Title: CEP104 Isoform of F6XK23, Centrosomal protein 104, Equus caballus

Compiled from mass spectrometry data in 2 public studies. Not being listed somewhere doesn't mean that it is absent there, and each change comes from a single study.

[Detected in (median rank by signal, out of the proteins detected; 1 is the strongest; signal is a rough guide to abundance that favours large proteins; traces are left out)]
left atrium — #1300 of 2800 (2 studies, 970 to 1600)
right atrium — #1700 of 3000 (1 study)
left ventricle — #1600 of 2700 (1 study)